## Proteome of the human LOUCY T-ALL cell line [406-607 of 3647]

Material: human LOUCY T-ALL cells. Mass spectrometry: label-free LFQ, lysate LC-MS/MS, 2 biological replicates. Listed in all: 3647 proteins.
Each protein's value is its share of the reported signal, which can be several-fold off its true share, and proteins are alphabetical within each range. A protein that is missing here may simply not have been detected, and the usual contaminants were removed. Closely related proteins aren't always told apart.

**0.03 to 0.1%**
ACADM
ACIN1
ACO2
ACTR1A
ALDH9A1
ANP32E
ANXA1
BANF1
BSG
BUB3
C1QBP
CANX
CAPRIN1
CAPZA2
CBX1
CDC37
CNDP2
COPB1
COPB2
CORO1C/CORO6
CS
CSRP1
CTSC
CTSD
CYRIB
DDX6
DNAJA1
DPP3
DYNLL2
EIF3E
EIF3F
EIF3L
EIF4H
ESD
EWSR1
FEN1
FH
FKBP1A
FLNB
GARS1
GMFG
GSTO1
H2AC6/H2AC25/H2AC4
HADHA
HDAC1
HEMGN
HK1/HKDC1
HNRNPUL1
HPRT1
ISYNA1
ITGB1
KIF5B
LARS1
LTA4H
MACF1
MARS1
MAT2A/MAT1A
MPRIP
MSH2
MSH6
MTA2
MTPN
NACA/NACA4P
NAPA/NAPB
NARS1
NNT
NPEPPS/NPEPPSL1
NUDT21
NUDT5
NUP210
OLA1
PAFAH1B3
PDHB
PFAS
PGM1
PGM2
PHB2
PNP
PRDX5
PSAP
PSMA3
PSMA4
PSMB1
PSMB2
PSMC1
PSMC2
PSMC5
PSMC6
PSMD11
PSMD13
PUF60
QARS1
RAB1B/RAB1C
RAD23B
RALY
RANBP2/RGPD5/RGPD4
RBM39
RBM8A
RHOG
RPA1
RPL13A/RPL13AP3
RPL17
RPL23A
RPL32
RPL8
RPN2
RPS14
RPS15A
RPS16
RPS20
RPS21
RPS26/RPS26P11
RPS28
RRM1
RTCB
S100A11
SARNP
SEPTIN1
SERBP1
SERPINB1
SET
SF3A3
SH3BGRL3
SLC25A3
SMARCA5
SMARCC1
SMC1A
SMC2
SNRNP70
SNU13
SRP9
SRRT
SRSF2
SRSF6
SRSF9
STRAP
SUMO2/SUMO4/SUMO3
TBCA
TCEA1
THRAP3
TMSB10
TOP2B
TUBA1A/TUBA3E
TXNL1
TXNRD1
U2AF1/U2AF1L4
U2AF2
UBA2
UGP2
USP14
VAT1
VDAC3
YWHAG
ZAP70

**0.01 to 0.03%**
ABCE1
ADAR
ANXA11/ANXA13
AP2B1
APEH
ARPC3
ATXN10
CAPN1
CD44
CSDE1
CSNK2A1/CSNK2A3
ECH1
EIF3D
EIF3I
EVL
HADH
HAT1
HCFC1
HNRNPAB
HUWE1
IQGAP2
KPNA2
LASP1/NEBL
LMAN1
LMNB2
LRRFIP1
NUP93
OTUB1
OXCT1/OXCT2
PAFAH1B1
PPM1G
PSMB8
PSMC3
PSMC4
PSMD3
PSMD4
PSMD6
PSME2
RPL18A
RPL22
RPL36
RPS5
RPS7
SALL2
SCP2
SMC4
TRA2B
USP5